**Protein abundance in vehicle-treated human MCF7 breast adenocarcinoma cells (1 to 369 of 3329)**

MCF7 is a widely used oestrogen receptor-positive human breast adenocarcinoma cell line. These cells received only the DMSO vehicle for 24 hours, serving as the untreated reference in a study of cannabidiol combined with the topoisomerase I inhibitor SN-38. Whole-cell lysates were digested with trypsin and measured by label-free data-independent mass spectrometry.

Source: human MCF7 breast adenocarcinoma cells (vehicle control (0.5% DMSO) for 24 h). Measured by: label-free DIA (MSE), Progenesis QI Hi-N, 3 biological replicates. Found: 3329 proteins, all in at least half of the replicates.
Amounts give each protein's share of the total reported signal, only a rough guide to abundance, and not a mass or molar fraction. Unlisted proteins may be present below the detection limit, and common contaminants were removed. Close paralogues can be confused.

1. Glyceraldehyde-3-phosphate dehydrogenase (GAPDH/GAPDHS) [P04406]	21000 ppm
2. Keratin, type I cytoskeletal 18 (KRT18) [P05783]	12000 ppm
3. Keratin, type II cytoskeletal 8 (KRT8) [P05787]	11000 ppm
4. Thioredoxin (TXN) [P10599]	11000 ppm
5. Heat shock protein HSP 90-beta (HSP90AB1) [P08238]	10000 ppm
6. Exportin-2 (CSE1L) [P55060]	9200 ppm
7. Heat shock protein HSP 90-alpha (HSP90AA1) [P07900]	8100 ppm
8. Profilin-1 (PFN1) [P07737]	7500 ppm
9. Macrophage migration inhibitory factor (MIF) [P14174]	7300 ppm
10. Fructose-bisphosphate aldolase A (ALDOA) [P04075]	7300 ppm
11. Heat shock 70 kDa protein 1A (HSPA1A/HSPA1B) [P0DMV8]	6500 ppm
12. Peroxiredoxin-1 (PRDX1) [Q06830]	6100 ppm
13. 14-3-3 protein zeta/delta (YWHAZ) [P63104]	6000 ppm
14. Elongation factor 2 (EEF2) [P13639]	6000 ppm
15. UDP-glucose 6-dehydrogenase (UGDH) [O60701]	5600 ppm
16. 60 kDa heat shock protein, mitochondrial (HSPD1) [P10809]	5600 ppm
17. Transketolase (TKT) [P29401]	5200 ppm
18. Large ribosomal subunit protein P2 (RPLP2) [P05387]	4700 ppm
19. Acyl-CoA-binding protein (DBI) [P07108]	4200 ppm
20. Alpha-actinin-4 (ACTN4) [O43707]	4200 ppm
21. Endoplasmic reticulum chaperone BiP (HSPA5) [P11021]	4100 ppm
22. Phosphoglycerate kinase 1 (PGK1) [P00558]	4100 ppm
23. Carbonic anhydrase 2 (CA2) [P00918]	4000 ppm
24. Phosphatidylethanolamine-binding protein 1 (PEBP1) [P30086]	3800 ppm
25. Protein S100-A11 (S100A11) [P31949]	3700 ppm
26. Peroxiredoxin-2 (PRDX2) [P32119]	3600 ppm
27. GTP-binding nuclear protein Ran (RAN) [P62826]	3600 ppm
28. Peptidyl-prolyl cis-trans isomerase A (PPIA) [P62937]	3600 ppm
29. Nucleolin (NCL) [P19338]	3500 ppm
30. Filamin-A (FLNA) [A0A087WWY3]	3400 ppm
31. Protein S100-P (S100P) [P25815]	3300 ppm
32. Microsomal glutathione S-transferase 1 (MGST1) [P10620]	3200 ppm
33. ATP synthase F(1) complex subunit beta, mitochondrial (ATP5F1B) [P06576]	3200 ppm
34. Keratin, type I cytoskeletal 19 (KRT19) [P08727]	3100 ppm
35. Mitochondrial proton/calcium exchanger protein (LETM1) [O95202]	3100 ppm
36. Triosephosphate isomerase (TPI1) [P60174]	3000 ppm
37. ADP/ATP translocase 2 (SLC25A5) [P05141]	3000 ppm
38. Malate dehydrogenase, mitochondrial (MDH2) [P40926]	2900 ppm
39. Heterogeneous nuclear ribonucleoprotein A3 (HNRNPA3) [P51991]	2900 ppm
40. Clathrin heavy chain 1 (CLTC) [Q00610]	2900 ppm
41. Large ribosomal subunit protein uL30 (RPL7) [P18124]	2800 ppm
42. ATP synthase F(1) complex subunit alpha, mitochondrial (ATP5F1A) [P25705]	2700 ppm
43. Parkinson disease protein 7 (PARK7) [Q99497]	2700 ppm
44. 14-3-3 protein beta/alpha (YWHAB) [P31946]	2700 ppm
45. Large ribosomal subunit protein eL22 (RPL22) [P35268]	2700 ppm
46. 14-3-3 protein epsilon (YWHAE) [P62258]	2700 ppm
47. Small ribosomal subunit protein eS8 (RPS8) [P62241]	2600 ppm
48. Stress-70 protein, mitochondrial (HSPA9) [P38646]	2600 ppm
49. Cytochrome c oxidase subunit 5A, mitochondrial (COX5A) [P20674]	2600 ppm
50. Glucose-6-phosphate 1-dehydrogenase (G6PD) [P11413]	2600 ppm
51. Nucleophosmin (NPM1) [P06748]	2600 ppm
52. Trefoil factor 1 (TFF1) [P04155]	2500 ppm
53. Transgelin-2 (TAGLN2) [P37802]	2500 ppm
54. Large ribosomal subunit protein uL4 (RPL4) [P36578]	2500 ppm
55. Large ribosomal subunit protein eL18 (RPL18) [Q07020]	2500 ppm
56. Large ribosomal subunit protein uL22 (RPL17) [P18621]	2400 ppm
57. Peptidyl-prolyl cis-trans isomerase FKBP4 (FKBP4) [Q02790]	2400 ppm
58. Large ribosomal subunit protein eL19 (RPL19) [P84098]	2400 ppm
59. Calnexin (CANX) [P27824]	2400 ppm
60. Small ribosomal subunit protein eS21 (RPS21) [P63220]	2400 ppm
61. Small ribosomal subunit protein uS12 (RPS23) [P62266]	2400 ppm
62. Transitional endoplasmic reticulum ATPase (VCP) [P55072]	2400 ppm
63. Small ribosomal subunit protein uS8 (RPS15A) [P62244]	2300 ppm
64. Small ribosomal subunit protein uS13 (RPS18) [P62269]	2300 ppm
65. Small ribosomal subunit protein eS12 (RPS12) [P25398]	2300 ppm
66. Heterogeneous nuclear ribonucleoprotein K (HNRNPK) [P61978]	2300 ppm
67. Heterogeneous nuclear ribonucleoproteins A2/B1 (HNRNPA2B1) [P22626]	2300 ppm
68. Complement component 1 Q subcomponent-binding protein, mitochondrial (C1QBP) [Q07021]	2300 ppm
69. Large ribosomal subunit protein uL15 (RPL27A) [P46776]	2300 ppm
70. Small ribosomal subunit protein uS2 (RPSA) [P08865]	2200 ppm
71. Small ribosomal subunit protein uS5 (RPS2) [P15880]	2200 ppm
72. Phosphoglycerate mutase 1 (PGAM1/PGAM2) [P18669]	2200 ppm
73. Peptidyl-prolyl cis-trans isomerase B (PPIB) [P23284]	2200 ppm
74. Small ribosomal subunit protein eS4, X isoform (RPS4X) [P62701]	2200 ppm
75. Superoxide dismutase [Cu-Zn] (SOD1) [P00441]	2200 ppm
76. Protein disulfide-isomerase (P4HB) [P07237]	2200 ppm
77. Rab GDP dissociation inhibitor beta (GDI2) [P50395]	2200 ppm
78. Small ribosomal subunit protein uS4 (RPS9) [P46781]	2100 ppm
79. Large ribosomal subunit protein uL14 (RPL23) [P62829]	2100 ppm
80. Large ribosomal subunit protein uL10 (RPLP0) [P05388]	2100 ppm
81. Elongation factor 1-alpha 2 (EEF1A2) [Q05639]	2100 ppm
82. ADP-ribosylation factor 1 (ARF1/ARF3) [P84077]	2100 ppm
83. Small ribosomal subunit protein uS15 (RPS13) [P62277]	2000 ppm
84. T-complex protein 1 subunit beta (CCT2) [P78371]	2000 ppm
85. PRA1 family protein 3 (ARL6IP5) [O75915]	2000 ppm
86. Transcription intermediary factor 1-beta (TRIM28) [Q13263]	1900 ppm
87. Chloride intracellular channel protein 1 (CLIC1) [O00299]	1900 ppm
88. Tubulin alpha-1C chain (TUBA1C) [Q9BQE3]	1900 ppm
89. Small ribosomal subunit protein uS17 (RPS11) [P62280]	1900 ppm
90. L-lactate dehydrogenase A chain (LDHA) [P00338]	1900 ppm
91. Poly(rC)-binding protein 1 (PCBP1) [Q15365]	1900 ppm
92. Heterogeneous nuclear ribonucleoprotein U (HNRNPU) [Q00839]	1900 ppm
93. Peroxiredoxin-6 (PRDX6) [P30041]	1900 ppm
94. Large ribosomal subunit protein eL30 (RPL30) [P62888]	1900 ppm
95. Bromodomain testis-specific protein (BRDT) [Q58F21]	1900 ppm
96. Prothymosin alpha (PTMA) [P06454]	1900 ppm
97. Large ribosomal subunit protein eL15 (RPL15) [P61313]	1900 ppm
98. Lamin-B1 (LMNB1) [P20700]	1900 ppm
99. Small ribosomal subunit protein eS28 (RPS28) [P62857]	1900 ppm
100. 14-3-3 protein sigma (SFN) [P31947]	1900 ppm
101. Probable ATP-dependent RNA helicase DDX5 (DDX5) [P17844]	1800 ppm
102. Core histone macro-H2A.1 (MACROH2A1) [O75367]	1800 ppm
103. Large ribosomal subunit protein eL14 (RPL14) [P50914]	1800 ppm
104. T-complex protein 1 subunit delta (CCT4) [P50991]	1800 ppm
105. Fructose-1,6-bisphosphatase 1 (FBP1) [P09467]	1800 ppm
106. Large ribosomal subunit protein uL11 (RPL12) [P30050]	1800 ppm
107. Small ribosomal subunit protein eS24 (RPS24) [P62847]	1800 ppm
108. Protein disulfide-isomerase A6 (PDIA6) [Q15084]	1800 ppm
109. Polypyrimidine tract-binding protein 1 (PTBP1) [P26599]	1800 ppm
110. Heterogeneous nuclear ribonucleoprotein D0 (HNRNPD) [Q14103]	1800 ppm
111. Small ribosomal subunit protein eS6 (RPS6) [P62753]	1800 ppm
112. Small ribosomal subunit protein eS7 (RPS7) [P62081]	1800 ppm
113. Elongation factor 1-gamma (EEF1G) [P26641]	1700 ppm
114. Coatomer subunit beta (COPB1) [P53618]	1700 ppm
115. Protein disulfide-isomerase A3 (PDIA3) [P30101]	1700 ppm
116. 10 kDa heat shock protein, mitochondrial (HSPE1) [P61604]	1700 ppm
117. Small nuclear ribonucleoprotein E (SNRPE) [P62304]	1700 ppm
118. Rho GDP-dissociation inhibitor 1 (ARHGDIA) [P52565]	1700 ppm
119. Glucose-6-phosphate isomerase (GPI) [P06744]	1700 ppm
120. Destrin (DSTN) [P60981]	1600 ppm
121. Dolichyl-diphosphooligosaccharide--protein glycosyltransferase subunit 1 (RPN1) [P04843]	1600 ppm
122. Prostaglandin E synthase 3 (PTGES3) [Q15185]	1600 ppm
123. Cytochrome c oxidase subunit 2 (MT-CO2) [P00403]	1600 ppm
124. Elongation factor 1-delta (EEF1D) [P29692]	1600 ppm
125. Endoplasmin (HSP90B1) [P14625]	1600 ppm
126. Ubiquitin-like modifier-activating enzyme 1 (UBA1) [P22314]	1600 ppm
127. Large ribosomal subunit protein uL3 (RPL3) [P39023]	1600 ppm
128. Heterogeneous nuclear ribonucleoprotein Q (SYNCRIP) [O60506]	1600 ppm
129. Elongation factor Tu, mitochondrial (TUFM) [P49411]	1600 ppm
130. Non-POU domain-containing octamer-binding protein (NONO) [Q15233]	1600 ppm
131. T-complex protein 1 subunit theta (CCT8) [P50990]	1600 ppm
132. Na(+)/H(+) exchange regulatory cofactor NHE-RF1 (NHERF1) [O14745]	1500 ppm
133. Small ribosomal subunit protein uS9 (RPS16) [P62249]	1500 ppm
134. Cathepsin D (CTSD) [P07339]	1500 ppm
135. Eukaryotic translation initiation factor 4H (EIF4H) [Q15056]	1500 ppm
136. Chromobox protein homolog 3 (CBX3) [Q13185]	1500 ppm
137. Nascent polypeptide-associated complex subunit alpha, muscle-specific form (NACA/NACA4P) [E9PAV3]	1500 ppm
138. Glucosidase 2 subunit beta (PRKCSH) [P14314]	1500 ppm
139. Proteasome subunit alpha type-6 (PSMA6) [P60900]	1500 ppm
140. N-acetylneuraminate-9-phosphate synthase (NANS) [Q9NR45]	1500 ppm
141. THO complex subunit 4 (ALYREF) [Q86V81]	1500 ppm
142. Proteasome subunit alpha type-5 (PSMA5) [P28066]	1500 ppm
143. Stress-induced-phosphoprotein 1 (STIP1) [P31948]	1500 ppm
144. Eukaryotic initiation factor 4A-I (EIF4A1) [P60842]	1500 ppm
145. CD2 antigen cytoplasmic tail-binding protein 2 (CD2BP2) [O95400]	1500 ppm
146. Activator of 90 kDa heat shock protein ATPase homolog 1 (AHSA1) [O95433]	1400 ppm
147. Radixin (RDX) [P35241]	1400 ppm
148. Large ribosomal subunit protein eL36 (RPL36) [Q9Y3U8]	1400 ppm
149. Actin-related protein 3 (ACTR3) [P61158]	1400 ppm
150. Small ribosomal subunit protein eS1 (RPS3A) [P61247]	1400 ppm
151. Large ribosomal subunit protein eL24 (RPL24) [P83731]	1400 ppm
152. 6-phosphogluconate dehydrogenase, decarboxylating (PGD) [P52209]	1400 ppm
153. Splicing factor U2AF 35 kDa subunit (U2AF1/U2AF1L4) [Q01081]	1400 ppm
154. 14-3-3 protein theta (YWHAQ) [P27348]	1400 ppm
155. KIAA0100_ isoform CRA_a (KIAA0100) [K7EQ86]	1400 ppm
156. Latexin (LXN) [Q9BS40]	1400 ppm
157. Vesicle-associated membrane protein-associated protein B/C (VAPB) [O95292]	1400 ppm
158. Tropomyosin alpha-1 chain (TPM1) [P09493]	1400 ppm
159. Bifunctional purine biosynthesis protein ATIC (ATIC) [P31939]	1400 ppm
160. Proteasome subunit beta type-1 (PSMB1) [P20618]	1400 ppm
161. Ribosomal protein S6 kinase delta-1 (RPS6KC1) [Q96S38]	1400 ppm
162. Ras GTPase-activating-like protein IQGAP1 (IQGAP1) [P46940]	1400 ppm
163. 14-3-3 protein gamma (YWHAG) [P61981]	1300 ppm
164. Alpha-actinin-1 (ACTN1) [P12814]	1300 ppm
165. T-complex protein 1 subunit gamma (CCT3/CDO1) [P49368]	1300 ppm
166. Actin-related protein 2 (ACTR2) [P61160]	1300 ppm
167. Large ribosomal subunit protein eL8 (RPL7A) [P62424]	1300 ppm
168. Mitochondrial adenyl nucleotide antiporter SLC25A24 (SLC25A24) [Q6NUK1]	1300 ppm
169. Ras-related protein Rab-14 (RAB14) [P61106]	1300 ppm
170. ATP synthase F(0) complex subunit k, mitochondrial (ATP5MK) [Q96IX5]	1300 ppm
171. Eukaryotic translation initiation factor 3 subunit B (EIF3B) [P55884]	1300 ppm
172. ATP-dependent RNA helicase A (DHX9) [Q08211]	1300 ppm
173. Protein arginine N-methyltransferase 1 (PRMT1) [Q99873]	1300 ppm
174. Splicing factor, proline- and glutamine-rich (SFPQ) [P23246]	1300 ppm
175. Adenosylhomocysteinase (AHCY) [P23526]	1300 ppm
176. Nuclear transport factor 2 (NUTF2) [P61970]	1300 ppm
177. Cellular retinoic acid-binding protein 2 (CRABP2) [P29373]	1200 ppm
178. Large ribosomal subunit protein uL5 (RPL11) [P62913]	1200 ppm
179. Copine-3 (CPNE3) [O75131]	1200 ppm
180. High mobility group protein B3 (HMGB3) [O15347]	1200 ppm
181. Ras-related protein Rab-2A (RAB2A) [P61019]	1200 ppm
182. Ferroxidase HEPHL1 (HEPHL1) [Q6MZM0]	1200 ppm
183. Dihydrolipoyl dehydrogenase, mitochondrial (DLD) [P09622]	1200 ppm
184. Formimidoyltransferase-cyclodeaminase (FTCD) [O95954]	1200 ppm
185. Prelamin-A/C (LMNA) [P02545]	1200 ppm
186. Large ribosomal subunit protein eL32 (RPL32) [P62910]	1200 ppm
187. Small ubiquitin-related modifier 4 (SUMO4/SUMO3/SUMO2) [Q6EEV6]	1200 ppm
188. Adenylyl cyclase-associated protein 1 (CAP1) [Q01518]	1200 ppm
189. Ensconsin (MAP7) [Q14244]	1200 ppm
190. Cytochrome b-c1 complex subunit 1, mitochondrial (UQCRC1) [P31930]	1200 ppm
191. Brain acid soluble protein 1 (BASP1) [P80723]	1200 ppm
192. Flavin reductase (NADPH) (BLVRB) [P30043]	1200 ppm
193. Ezrin (EZR) [P15311]	1200 ppm
194. Citrate synthase, mitochondrial (CS) [O75390]	1200 ppm
195. Thyroid receptor-interacting protein 11 (TRIP11) [Q15643]	1100 ppm
196. X-ray repair cross-complementing protein 6 (XRCC6) [P12956]	1100 ppm
197. Large ribosomal subunit protein uL6 (RPL9) [P32969]	1100 ppm
198. Transcription factor BTF3 (BTF3) [P20290]	1100 ppm
199. Splicing factor U2AF 65 kDa subunit (U2AF2) [P26368]	1100 ppm
200. T-complex protein 1 subunit eta (CCT7) [Q99832]	1100 ppm
201. U2 small nuclear ribonucleoprotein A' (SNRPA1) [P09661]	1100 ppm
202. Lupus La protein (SSB) [P05455]	1100 ppm
203. Zinc finger protein 823 (ZNF823) [P16415]	1100 ppm
204. Y-box-binding protein 1 (YBX1) [P67809]	1100 ppm
205. Ras-related protein Rab-7a (RAB7A) [P51149]	1100 ppm
206. Proteasome subunit beta type-6 (PSMB6) [P28072]	1100 ppm
207. Lysine--tRNA ligase (KARS1) [Q15046]	1100 ppm
208. Serine/arginine-rich splicing factor 1 (SRSF1) [Q07955]	1100 ppm
209. START domain-containing protein 10 (STARD10) [Q9Y365]	1100 ppm
210. Eukaryotic initiation factor 4A-III (EIF4A3) [P38919]	1100 ppm
211. Proliferation-associated protein 2G4 (PA2G4) [Q9UQ80]	1100 ppm
212. Baculoviral IAP repeat-containing protein 1 (NAIP) [Q13075]	1100 ppm
213. Heterogeneous nuclear ribonucleoprotein A0 (HNRNPA0) [Q13151]	1100 ppm
214. T-complex protein 1 subunit epsilon (CCT5) [P48643]	1100 ppm
215. Large ribosomal subunit protein uL18 (RPL5) [P46777]	1100 ppm
216. Non-histone chromosomal protein HMG-14 (HMGN1) [P05114]	1100 ppm
217. Small nuclear ribonucleoprotein Sm D3 (SNRPD3) [P62318]	1100 ppm
218. dTDP-D-glucose 4,6-dehydratase (TGDS) [O95455]	1100 ppm
219. Non-selective voltage-gated ion channel VDAC1 (VDAC1) [P21796]	1100 ppm
220. Myosin-9 (MYH9) [P35579]	1100 ppm
221. Vesicle-trafficking protein SEC22b (SEC22B) [O75396]	1100 ppm
222. Very-long-chain (3R)-3-hydroxyacyl-CoA dehydratase 3 (HACD3) [Q9P035]	1100 ppm
223. Elongation factor 1-beta (EEF1B2) [P24534]	1100 ppm
224. Annexin A2 (ANXA2) [P07355]	1100 ppm
225. Prohibitin 1 (PHB1) [P35232]	1100 ppm
226. Ubiquitin-conjugating enzyme E2 N (UBE2N) [P61088]	1100 ppm
227. Ubiquitin-conjugating enzyme E2 L3 (UBE2L3/UBE2L5) [P68036]	1100 ppm
228. Nuclear migration protein nudC (NUDC) [Q9Y266]	1100 ppm
229. Interleukin enhancer-binding factor 3 (ILF3) [Q12906]	1100 ppm
230. 3-hydroxyacyl-CoA dehydrogenase type-2 (HSD17B10) [Q99714]	1100 ppm
231. SERPINE1 mRNA-binding protein 1 (SERBP1) [Q8NC51]	1100 ppm
232. Large ribosomal subunit protein eL31 (RPL31) [P62899]	1100 ppm
233. BolA-like protein 2 (BOLA2) [Q9H3K6]	1100 ppm
234. Polyadenylate-binding protein 1 (PABPC1) [P11940]	1100 ppm
235. Cystatin-B (CSTB) [P04080]	1100 ppm
236. ATP-binding cassette sub-family C member 8 (ABCC8) [Q09428]	1000 ppm
237. Elongation factor 1-alpha 1 (EEF1A1/EEF1A1P5) [P68104]	1000 ppm
238. Glucosamine 6-phosphate N-acetyltransferase (GNPNAT1) [Q96EK6]	1000 ppm
239. X-ray repair cross-complementing protein 5 (XRCC5) [P13010]	1000 ppm
240. Filamin-B (FLNB) [A0A0A0MT44]	1000 ppm
241. Large ribosomal subunit protein eL13 (RPL13) [P26373]	1000 ppm
242. Jupiter microtubule associated homolog 1 (JPT1) [Q9UK76]	1000 ppm
243. Calpain-1 catalytic subunit (CAPN1) [P07384]	1000 ppm
244. Cytochrome b-c1 complex subunit 2, mitochondrial (UQCRC2) [P22695]	1000 ppm
245. Heterogeneous nuclear ribonucleoprotein F (HNRNPF) [P52597]	1000 ppm
246. Electron transfer flavoprotein subunit beta (ETFB) [P38117]	1000 ppm
247. Isocitrate dehydrogenase [NADP], mitochondrial (IDH2) [P48735]	1000 ppm
248. Tandem C2 domains nuclear protein (TC2N) [Q8N9U0]	1000 ppm
249. 28 kDa heat- and acid-stable phosphoprotein (PDAP1) [Q13442]	1000 ppm
250. Arrestin domain-containing protein 1 (ARRDC1) [Q8N5I2]	1000 ppm
251. Cell division control protein 42 homolog (CDC42) [P60953]	1000 ppm
252. Small COPII coat GTPase SAR1A (SAR1A) [Q9NR31]	1000 ppm
253. Serpin H1 (SERPINH1) [P50454]	990 ppm
254. Isochorismatase domain-containing protein 1 (ISOC1) [Q96CN7]	990 ppm
255. Leucine-rich repeat serine/threonine-protein kinase 1 (LRRK1) [Q38SD2]	980 ppm
256. Dipeptidyl peptidase 3 (DPP3) [Q9NY33]	970 ppm
257. DnaJ homolog subfamily A member 1 (DNAJA1) [P31689]	970 ppm
258. Large ribosomal subunit protein eL20 (RPL18A) [Q02543]	960 ppm
259. Dynein light chain 2, cytoplasmic (DYNLL2) [Q96FJ2]	960 ppm
260. Cytoplasmic aconitate hydratase (ACO1) [P21399]	950 ppm
261. Thioredoxin domain-containing protein 5 (TXNDC5) [Q8NBS9]	950 ppm
262. Proteasome subunit beta type-5 (PSMB5) [P28074]	950 ppm
263. Interleukin enhancer-binding factor 2 (ILF2) [Q12905]	940 ppm
264. ATP-dependent 6-phosphofructokinase, liver type (PFKL) [P17858]	930 ppm
265. Ran-specific GTPase-activating protein (RANBP1/PKIB) [P43487]	930 ppm
266. Proteasome activator complex subunit 1 (PSME1) [Q06323]	930 ppm
267. Myotrophin (MTPN) [P58546]	920 ppm
268. Leucine-rich repeat-containing protein 59 (LRRC59) [Q96AG4]	910 ppm
269. Small ribosomal subunit protein uS11 (RPS14) [P62263]	900 ppm
270. ADP-ribosylation factor 4 (ARF4) [P18085]	900 ppm
271. Splicing factor 3B subunit 3 (SF3B3) [Q15393]	900 ppm
272. Spliceosome RNA helicase DDX39B (DDX39B) [Q13838]	890 ppm
273. Plexin-A3 (PLXNA3) [P51805]	890 ppm
274. Large ribosomal subunit protein eL29 (RPL29) [P47914]	890 ppm
275. Trifunctional enzyme subunit alpha, mitochondrial (HADHA) [P40939]	890 ppm
276. Large ribosomal subunit protein uL16 (RPL10) [P27635]	890 ppm
277. ATP-dependent 6-phosphofructokinase, platelet type (PFKP) [Q01813]	880 ppm
278. Cytosolic Fe-S cluster assembly factor NUBP2 (NUBP2) [Q9Y5Y2]	880 ppm
279. Dolichyl-diphosphooligosaccharide--protein glycosyltransferase subunit 2 (RPN2) [P04844]	870 ppm
280. F-actin-capping protein subunit alpha-1 (CAPZA1) [P52907]	870 ppm
281. Endoplasmic reticulum resident protein 29 (ERP29) [P30040]	870 ppm
282. Growth factor receptor-bound protein 2 (GRB2) [P62993]	870 ppm
283. Importin subunit beta-1 (KPNB1) [Q14974]	870 ppm
284. Inorganic pyrophosphatase (PPA1) [Q15181]	860 ppm
285. Importin subunit alpha-1 (KPNA2) [P52292]	860 ppm
286. Dolichyl-diphosphooligosaccharide--protein glycosyltransferase subunit DAD1 (DAD1) [P61803]	860 ppm
287. Sodium/potassium-transporting ATPase subunit alpha-1 (ATP1A1) [P05023]	860 ppm
288. Bromodomain-containing protein 4 (BRD4) [O60885]	860 ppm
289. RuvB-like 1 (RUVBL1) [Q9Y265]	850 ppm
290. Heat shock protein 75 kDa, mitochondrial (TRAP1) [Q12931]	850 ppm
291. Coatomer subunit beta' (COPB2) [P35606]	850 ppm
292. Glutathione S-transferase Mu 3 (GSTM3) [P21266]	850 ppm
293. Ribosomal L1 domain-containing protein 1 (RSL1D1) [O76021]	840 ppm
294. Glutamine--fructose-6-phosphate aminotransferase [isomerizing] 1 (GFPT1) [Q06210]	840 ppm
295. Caprin-1 (CAPRIN1) [Q14444]	840 ppm
296. ATP-dependent RNA helicase DHX15 (DHX15) [O43143]	840 ppm
297. Transmembrane emp24 domain-containing protein 9 (TMED9) [Q9BVK6]	840 ppm
298. Succinate--CoA ligase [ADP/GDP-forming] subunit alpha, mitochondrial (SUCLG1) [P53597]	830 ppm
299. Gamma-glutamylcyclotransferase (GGCT) [O75223]	830 ppm
300. Transmembrane 9 superfamily member 3 (TM9SF3) [Q9HD45]	830 ppm
301. Tyrosine-protein phosphatase non-receptor type 1 (PTPN1) [P18031]	830 ppm
302. Small ribosomal subunit protein uS3 (RPS3) [P23396]	830 ppm
303. Heterogeneous nuclear ribonucleoprotein L (HNRNPL) [P14866]	830 ppm
304. 26S proteasome regulatory subunit 10B (PSMC6) [P62333]	820 ppm
305. Far upstream element-binding protein 1 (FUBP1) [Q96AE4]	820 ppm
306. Proliferating cell nuclear antigen (PCNA) [P12004]	820 ppm
307. Protein transport protein Sec61 subunit beta (SEC61B) [P60468]	820 ppm
308. Proteasome subunit alpha type-1 (PSMA1) [P25786]	820 ppm
309. Integrator complex subunit 6 (INTS6) [Q9UL03]	810 ppm
310. 26S proteasome non-ATPase regulatory subunit 12 (PSMD12) [O00232]	800 ppm
311. Signal recognition particle 9 kDa protein (SRP9) [P49458]	800 ppm
312. Tumor protein D52 (TPD52) [P55327]	800 ppm
313. Lactoylglutathione lyase (GLO1) [Q04760]	800 ppm
314. Slit homolog 1 protein (SLIT1) [O75093]	800 ppm
315. T-complex protein 1 subunit alpha (TCP1) [P17987]	800 ppm
316. Serine/threonine-protein phosphatase 2A 65 kDa regulatory subunit A alpha isoform (PPP2R1A) [P30153]	790 ppm
317. MKI67 FHA domain-interacting nucleolar phosphoprotein (NIFK) [Q9BYG3]	790 ppm
318. Signal recognition particle 14 kDa protein (SRP14) [P37108]	790 ppm
319. NAD(P)H dehydrogenase [quinone] 1 (NQO1) [P15559]	790 ppm
320. Histone H2A.J (H2AJ/H2AC11/H2AC20/…) [Q9BTM1]	780 ppm
321. Ubiquitin-fold modifier 1 (UFM1) [P61960]	780 ppm
322. Acidic leucine-rich nuclear phosphoprotein 32 family member A (ANP32A) [P39687]	780 ppm
323. Amino acid transporter heavy chain SLC3A2 (SLC3A2) [P08195]	780 ppm
324. Myosin regulatory light chain 12B (MYL12B/MYL12A/MYL9) [O14950]	770 ppm
325. Ciliary rootlet coiled-coil protein 2 (CROCC2) [H7BZ55]	770 ppm
326. Malate dehydrogenase, cytoplasmic (MDH1) [P40925]	770 ppm
327. Large ribosomal subunit protein eL28 (RPL28) [P46779]	760 ppm
328. Rab GDP dissociation inhibitor alpha (GDI1) [P31150]	760 ppm
329. Cadherin-4 (CDH4) [P55283]	760 ppm
330. Serine palmitoyltransferase small subunit B (SPTSSB) [Q8NFR3]	760 ppm
331. Peptidyl-prolyl cis-trans isomerase F, mitochondrial (PPIF) [P30405]	760 ppm
332. Eukaryotic translation initiation factor 3 subunit I (EIF3I) [Q13347]	750 ppm
333. Large ribosomal subunit protein uL13 (RPL13A) [P40429]	750 ppm
334. Small ribosomal subunit protein uS7 (RPS5) [P46782]	740 ppm
335. B-cell receptor-associated protein 31 (BCAP31) [P51572]	740 ppm
336. Large ribosomal subunit protein eL38 (RPL38) [P63173]	740 ppm
337. Annexin A5 (ANXA5) [P08758]	740 ppm
338. 26S proteasome regulatory subunit 4 (PSMC1) [P62191]	730 ppm
339. Enoyl-CoA hydratase, mitochondrial (ECHS1) [P30084]	730 ppm
340. 26S proteasome regulatory subunit 7 (PSMC2) [P35998]	730 ppm
341. Prohibitin-2 (PHB2) [Q99623]	720 ppm
342. Endoplasmic reticulum membrane sensor NFE2L1 (NFE2L1) [Q14494]	720 ppm
343. Probable ATP-dependent RNA helicase DDX17 (DDX17) [Q92841]	720 ppm
344. Calreticulin (CALR) [P27797]	710 ppm
345. PAT complex subunit CCDC47 (CCDC47) [Q96A33]	710 ppm
346. Purine nucleoside phosphorylase (PNP) [P00491]	710 ppm
347. Heterogeneous nuclear ribonucleoprotein M (HNRNPM) [P52272]	710 ppm
348. Ras-related protein Rab-5A (RAB5A) [P20339]	700 ppm
349. Proteasome subunit alpha type-7 (PSMA7) [O14818]	700 ppm
350. Presequence protease, mitochondrial (PITRM1) [Q5JRX3]	690 ppm
351. Ras-related protein Rab-5C (RAB5C) [P51148]	690 ppm
352. 2,4-dienoyl-CoA reductase [(3E)-enoyl-CoA-producing], mitochondrial (DECR1) [Q16698]	690 ppm
353. Constitutive coactivator of PPAR-gamma-like protein 1 (FAM120A) [Q9NZB2]	690 ppm
354. Transaldolase (TALDO1) [P37837]	690 ppm
355. Serine/threonine-protein phosphatase 2A activator (PTPA) [Q15257]	680 ppm
356. Leucine-rich PPR motif-containing protein, mitochondrial (LRPPRC) [P42704]	680 ppm
357. Histone H1.10 (H1-10) [Q92522]	680 ppm
358. Protein PAT1 homolog 1 (PATL1) [Q86TB9]	680 ppm
359. WD repeat-containing protein 1 (WDR1) [O75083]	680 ppm
360. Enhancer of rudimentary homolog (ERH) [P84090]	670 ppm
361. Proteasome subunit beta type-4 (PSMB4) [P28070]	670 ppm
362. Vesicle-associated membrane protein-associated protein A (VAPA) [Q9P0L0]	670 ppm
363. Membrane-associated progesterone receptor component 1 (PGRMC1) [O00264]	670 ppm
364. Eukaryotic translation initiation factor 4 gamma 1 (EIF4G1) [Q04637]	670 ppm
365. Succinate--CoA ligase [GDP-forming] subunit beta, mitochondrial (SUCLG2) [Q96I99]	670 ppm
366. Guanine nucleotide-binding protein G(I)/G(S)/G(T) subunit beta-2 (GNB2) [P62879]	660 ppm
367. ATP-dependent RNA helicase DDX1 (DDX1) [Q92499]	660 ppm
368. Heat shock protein 105 kDa (HSPH1) [Q92598]	660 ppm
369. Damage-control phosphatase ARMT1 (ARMT1) [Q9H993]	660 ppm

The most abundant proteins are glycolytic enzymes, chaperones and the simple-epithelial keratins 8, 18 and 19, a pattern typical of a luminal epithelial carcinoma line. Redox proteins such as thioredoxin and peroxiredoxins, along with S100P, also rank high. Quantification relied on permissive matching, so some low-coverage identifications may be unreliable.